Mannitol-1-phosphate 5-dehydrogenase (mtlD), Staphylococcus aureus

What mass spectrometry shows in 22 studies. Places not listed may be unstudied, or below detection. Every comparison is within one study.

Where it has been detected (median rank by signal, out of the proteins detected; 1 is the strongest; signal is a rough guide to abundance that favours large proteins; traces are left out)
- cultured cells; #390 of 1300 (20 studies, middle half 320 to 590)

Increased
- Staphylococcus aureus USA300 JE2 transposon mutants grown overnight in Todd Hewitt broth | Stk1 (pknB) disruption vs control sdrE disruption | 1.5-fold (n=4)
- S. aureus Newman cultured in TSB | crizotinib (0.5x MIC, 2 h) vs untreated | 1.8-fold (n=3)
- ciprofloxacin-resistant Staphylococcus aureus (strain NCTC 8325 background) | A549 cell infection environment vs TSB medium | 2.4-fold (n=3)
- Staphylococcus aureus USA300 JE2 strains grown in Mueller-Hinton broth | monensin-resistant mutant 3 vs susceptible parent strain | 1.3-fold (n=2)
- cells of Staphylococcus aureus USA300 LAC grown in TSB | 6 h vs 3 h of growth | 1.7-fold (n=4)
- cells of Staphylococcus aureus USA300 LAC grown in TSB | 16 h vs 3 h of growth | 2.5-fold (n=4)
- secreted proteins from Staphylococcus aureus USA300 LAC cultures grown in TSB | 16 h vs 3 h of growth | 2-fold (n=4)
- Staphylococcus aureus USA300 JE2 cultures in BHI broth | cefazolin (16 µg/mL) vs untreated | 2-fold (n=3)

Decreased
- ciprofloxacin-resistant Staphylococcus aureus (strain NCTC 8325 background) vs ciprofloxacin-sensitive Staphylococcus aureus (strain NCTC 8325 background) | ciprofloxacin-resistant vs ciprofloxacin-sensitive strain, both in TSB medium | 1.9-fold (n=3)
- Staphylococcus aureus USA300 JE2 strains grown in Mueller-Hinton broth | monensin-resistant mutant 2 vs susceptible parent strain | 1.9-fold (n=2)
- Staphylococcus aureus USA300 JE2 strains grown in Mueller-Hinton broth | monensin-resistant mutant 4 vs susceptible parent strain | 2.6-fold (n=2)
- Staphylococcus aureus USA300 LAC wild-type cells grown in TSB | 500 µM 2,2-dipyridyl (6 h) vs untreated | 2.2-fold (n=3)
- Staphylococcus aureus USA300 Lac (JE2) cells | 6 µM L15 (5 h) vs DMSO | 1.9-fold (n=4)